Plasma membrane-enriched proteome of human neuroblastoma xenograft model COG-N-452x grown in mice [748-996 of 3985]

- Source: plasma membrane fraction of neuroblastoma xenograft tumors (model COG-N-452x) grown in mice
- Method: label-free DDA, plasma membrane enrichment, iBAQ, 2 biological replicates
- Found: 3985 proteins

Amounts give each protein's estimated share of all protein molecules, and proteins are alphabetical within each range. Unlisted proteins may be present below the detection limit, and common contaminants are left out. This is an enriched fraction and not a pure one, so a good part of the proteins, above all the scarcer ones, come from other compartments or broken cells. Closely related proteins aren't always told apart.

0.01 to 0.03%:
gene_name	description
ABHD12	Lysophosphatidylserine lipase ABHD12
ACAT2	Acetyl-CoA acetyltransferase, cytosolic
ACTN4	Alpha-actinin-4
AKR1B1	Aldo-keto reductase family 1 member B1
ALG11	GDP-Man:Man(3)GlcNAc(2)-PP-Dol alpha-1,2-mannosyltransferase
ALG2	Alpha-1,3/1,6-mannosyltransferase ALG2
ANK2	Ankyrin-2
ANXA1	Annexin A1
ANXA5	Annexin A5
APH1A	Gamma-secretase subunit APH-1A
APP	Amyloid-beta precursor protein
ARF5	ADP-ribosylation factor 5
ARF6	ADP-ribosylation factor 6
ARHGAP23	Rho GTPase-activating protein 23
ARL10	ADP-ribosylation factor-like protein 10
ARL8A	ADP-ribosylation factor-like protein 8A
ARPC1A	Actin-related protein 2/3 complex subunit 1A
ARPC2	Actin-related protein 2/3 complex subunit 2
ARPC3	Actin-related protein 2/3 complex subunit 3
ATL1	Atlastin-1
ATL2	Atlastin-2
ATOX1	Copper transport protein ATOX1
ATP5PD	ATP synthase peripheral stalk subunit d, mitochondrial
ATP6AP1	V-type proton ATPase subunit S1
ATP6V0C	V-type proton ATPase 16 kDa proteolipid subunit c
ATP7A	Copper-transporting ATPase 1
ATP8A1	Phospholipid-transporting ATPase IA
ATXN10	Ataxin-10
BET1L	BET1-like protein
BTF3	Transcription factor BTF3
C19orf25	UPF0449 protein C19orf25
C1orf21	Uncharacterized protein C1orf21
CACYBP	Calcyclin-binding protein
CAP1	Adenylyl cyclase-associated protein 1
CAPZA2	F-actin-capping protein subunit alpha-2
CAPZB	F-actin-capping protein subunit beta
CD151	CD151 antigen
CDC42SE2	CDC42 small effector protein 2
CDH13	Cadherin-13
CDIPT	CDP-diacylglycerol--inositol 3-phosphatidyltransferase
CHCHD3	MICOS complex subunit MIC19
CHRNA3	Neuronal acetylcholine receptor subunit alpha-3
CLN6	Ceroid-lipofuscinosis neuronal protein 6
CLPTM1	Putative lipid scramblase CLPTM1
CNP	2',3'-cyclic-nucleotide 3'-phosphodiesterase
CNPY4	Protein canopy homolog 4
COA3	Cytochrome c oxidase assembly factor 3 homolog, mitochondrial
COPS6	COP9 signalosome complex subunit 6
COPZ1	Coatomer subunit zeta-1
COX5B	Cytochrome c oxidase subunit 5B, mitochondrial
COX6B1	Cytochrome c oxidase subunit 6B1
COX7C	Cytochrome c oxidase subunit 7C, mitochondrial
CPNE3	Copine-3
CPNE7	Copine-7
CRIP2	Cysteine-rich protein 2
CTSD	Cathepsin D
CXADR	Coxsackievirus and adenovirus receptor
CYRIB	CYFIP-related Rac1 interactor B
DCTN2	Dynactin subunit 2
DLK1	Protein delta homolog 1
DNM1L	Dynamin-1-like protein
DYNLT1	Dynein light chain Tctex-type 1
EFNB3	Ephrin-B3
EIF3F	Eukaryotic translation initiation factor 3 subunit F
EIF3I	Eukaryotic translation initiation factor 3 subunit I
EIF6	Eukaryotic translation initiation factor 6
ELMOD2	ELMO domain-containing protein 2
EMC1	ER membrane protein complex subunit 1
EMC3	ER membrane protein complex subunit 3
EMD	Emerin
EPHB2	Ephrin type-B receptor 2
ESD	S-formylglutathione hydrolase
FADS2	Acyl-CoA 6-desaturase
FAM3C	Protein FAM3C
FKBP10	Peptidyl-prolyl cis-trans isomerase FKBP10
GDAP1L1	Ganglioside-induced differentiation-associated protein 1-like 1
GDPD1	Lysophospholipase D GDPD1
GET3	ATPase GET3
GLIPR2	Golgi-associated plant pathogenesis-related protein 1
GMFB	Glia maturation factor beta
GNG8	Guanine nucleotide-binding protein G(I)/G(S)/G(O) subunit gamma-8
GNPDA1	Glucosamine-6-phosphate deaminase 1
GOLGA7	Golgin subfamily A member 7
GOSR2	Golgi SNAP receptor complex member 2
GPRIN1	G protein-regulated inducer of neurite outgrowth 1
GRHPR	Glyoxylate reductase/hydroxypyruvate reductase
H1-0	Histone H1.0
H2AX/H2AC1	Histone H2AX
HADHA	Trifunctional enzyme subunit alpha, mitochondrial
HDGF	Hepatoma-derived growth factor
HNRNPA0	Heterogeneous nuclear ribonucleoprotein A0
IGSF3	Immunoglobulin superfamily member 3
ILF3	Interleukin enhancer-binding factor 3
IQGAP1	Ras GTPase-activating-like protein IQGAP1
ISLR	Immunoglobulin superfamily containing leucine-rich repeat protein
ITFG1	T-cell immunomodulatory protein
ITM2B	Integral membrane protein 2B
JAM3	Junctional adhesion molecule C
JPT1	Jupiter microtubule associated homolog 1
JUP	Junction plakoglobin
KHDRBS1	KH domain-containing, RNA-binding, signal transduction-associated protein 1
KIF21A	Kinesin-like protein KIF21A
KPNA3	Importin subunit alpha-4
KRAS	GTPase KRas
LBR	Delta(14)-sterol reductase LBR
LETM1	Mitochondrial proton/calcium exchanger protein
LGALS3	Galectin-3
LIN7A	Protein lin-7 homolog A
LMAN2L	VIP36-like protein
LMNB1	Lamin-B1
LSM2	U6 snRNA-associated Sm-like protein LSm2
MAN1A2	Mannosyl-oligosaccharide 1,2-alpha-mannosidase IB
MCM3	DNA replication licensing factor MCM3
MCM4	DNA replication licensing factor MCM4
MPP1	55 kDa erythrocyte membrane protein
MPZL1	Myelin protein zero-like protein 1
MTHFD1	C-1-tetrahydrofolate synthase, cytoplasmic
MYDGF	Myeloid-derived growth factor
NCAM2	Neural cell adhesion molecule 2
NCLN	BOS complex subunit NCLN
NDRG3	Protein NDRG3
NDUFA11	NADH dehydrogenase [ubiquinone] 1 alpha subcomplex subunit 11
NDUFA12	NADH dehydrogenase [ubiquinone] 1 alpha subcomplex subunit 12
NDUFA9	NADH dehydrogenase [ubiquinone] 1 alpha subcomplex subunit 9, mitochondrial
NDUFB4	NADH dehydrogenase [ubiquinone] 1 beta subcomplex subunit 4
NDUFB6	NADH dehydrogenase [ubiquinone] 1 beta subcomplex subunit 6
NDUFS2	NADH dehydrogenase [ubiquinone] iron-sulfur protein 2, mitochondrial
NDUFS5	NADH dehydrogenase [ubiquinone] iron-sulfur protein 5
NENF	Neudesin
NIPSNAP1	Protein NipSnap homolog 1
NLGN4X	Neuroligin-4, X-linked
NRP2	Neuropilin-2
NSDHL	Sterol-4-alpha-carboxylate 3-dehydrogenase, decarboxylating
NSG2	Neuronal vesicle trafficking-associated protein 2
NUMA1	Nuclear mitotic apparatus protein 1
OCIAD1	OCIA domain-containing protein 1
OLA1	Obg-like ATPase 1
OXSR1	Serine/threonine-protein kinase OSR1
PA2G4	Proliferation-associated protein 2G4
PACC1	Proton-activated chloride channel
PAM16	Mitochondrial import inner membrane translocase subunit TIM16
PDCD6IP	Programmed cell death 6-interacting protein
PFDN2	Prefoldin subunit 2
PFKM	ATP-dependent 6-phosphofructokinase, muscle type
PGLS	6-phosphogluconolactonase
PIP4P1	Type 1 phosphatidylinositol 4,5-bisphosphate 4-phosphatase
PIP4P2	Type 2 phosphatidylinositol 4,5-bisphosphate 4-phosphatase
PLXNA1	Plexin-A1
PNP	Purine nucleoside phosphorylase
POLR2H	DNA-directed RNA polymerases I, II, and III subunit RPABC3
POR	NADPH--cytochrome P450 reductase
PPA1	Inorganic pyrophosphatase
PPIC	Peptidyl-prolyl cis-trans isomerase C
PRKACA	cAMP-dependent protein kinase catalytic subunit alpha
PRNP	Major prion protein
PRPF19	Pre-mRNA-processing factor 19
PRXL2A	Peroxiredoxin-like 2A
PSEN1	Presenilin-1
PSMA1	Proteasome subunit alpha type-1
PSMA3	Proteasome subunit alpha type-3
PSMB2	Proteasome subunit beta type-2
PSMB5	Proteasome subunit beta type-5
PSMC2	26S proteasome regulatory subunit 7
PSMD1	26S proteasome non-ATPase regulatory subunit 1
PSMD12	26S proteasome non-ATPase regulatory subunit 12
PSMD13	26S proteasome non-ATPase regulatory subunit 13
PSMD2	26S proteasome non-ATPase regulatory subunit 2
PSMD4	26S proteasome non-ATPase regulatory subunit 4
PTP4A1	Protein tyrosine phosphatase type IVA 1
PTPN1	Tyrosine-protein phosphatase non-receptor type 1
QDPR	Dihydropteridine reductase
RAB11A	Ras-related protein Rab-11A
RAB39B	Ras-related protein Rab-39B
RAB3D	Ras-related protein Rab-3D
RAB6B	Ras-related protein Rab-6B
RABAC1	Prenylated Rab acceptor protein 1
RAD23B	UV excision repair protein RAD23 homolog B
RALB	Ras-related protein Ral-B
RAP2B	Ras-related protein Rap-2b
RBP1	Retinol-binding protein 1
RBX1	E3 ubiquitin-protein ligase RBX1
RER1	Protein RER1
ROR2	Tyrosine-protein kinase transmembrane receptor ROR2
RP2	Protein XRP2
RPL28	Large ribosomal subunit protein eL28
RPL32	Large ribosomal subunit protein eL32
RPL37A	Large ribosomal subunit protein eL43
RPS15	Small ribosomal subunit protein uS19
RPS16	Small ribosomal subunit protein uS9
RPS24	Small ribosomal subunit protein eS24
RTN3	Reticulon-3
RUFY3	Protein RUFY3
RUSF1	RUS family member 1
S100A6	Protein S100-A6
SAMM50	Sorting and assembly machinery component 50 homolog
SARS1	Serine--tRNA ligase, cytoplasmic
SCAMP5	Secretory carrier-associated membrane protein 5
SCCPDH	Saccharopine dehydrogenase-like oxidoreductase
SCFD1	Sec1 family domain-containing protein 1
SCG3	Secretogranin-3
SCRIB	Protein scribble homolog
SEC11A	Signal peptidase complex catalytic subunit SEC11A
SEC13	Protein SEC13 homolog
SEC61B	Protein transport protein Sec61 subunit beta
SFRP1	Secreted frizzled-related protein 1
SKIC8	Superkiller complex protein 8
SLC25A11	Mitochondrial 2-oxoglutarate/malate carrier protein
SLC25A13	Electrogenic aspartate/glutamate antiporter SLC25A13, mitochondrial
SLC25A3	Solute carrier family 25 member 3
SLC35E1	Solute carrier family 35 member E1
SLC39A9	Zinc transporter ZIP9
SLC4A7	Sodium bicarbonate cotransporter 3
SMAP	Small acidic protein
SPTLC1	Serine palmitoyltransferase 1
SPTLC2	Serine palmitoyltransferase 2
SQSTM1	Sequestosome-1
SRPRA	Signal recognition particle receptor subunit alpha
STX5	Syntaxin-5
STX6	Syntaxin-6
STX7	Syntaxin-7
STX8	Syntaxin-8
SUGT1	Protein SGT1 homolog
SVIP	Small VCP/p97-interacting protein
SYNCRIP	Heterogeneous nuclear ribonucleoprotein Q
SYNJ2BP	Synaptojanin-2-binding protein
SYT1	Synaptotagmin-1
TCTA	T-cell leukemia translocation-altered gene protein
TIMM23/TIMM23B	Mitochondrial import inner membrane translocase subunit Tim23
TLN1	Talin-1
TMED3	Transmembrane emp24 domain-containing protein 3
TMEM115	Transmembrane protein 115
TMEM192	Transmembrane protein 192
TMEM222	Transmembrane protein 222
TMEM30A	Cell cycle control protein 50A
TMX4	Thioredoxin-related transmembrane protein 4
TPD52L2	Tumor protein D54
TRIP13	Pachytene checkpoint protein 2 homolog
TSPAN14	Tetraspanin-14
TUFM	Elongation factor Tu, mitochondrial
UBE2K	Ubiquitin-conjugating enzyme E2 K
UBE2M	NEDD8-conjugating enzyme Ubc12
UBXN1	UBX domain-containing protein 1
UBXN4	UBX domain-containing protein 4
UFSP2	Ufm1-specific protease 2
USP5	Ubiquitin carboxyl-terminal hydrolase 5
VAMP4	Vesicle-associated membrane protein 4
VBP1	Prefoldin subunit 3
VKORC1	Vitamin K epoxide reductase complex subunit 1
WDR1	WD repeat-containing protein 1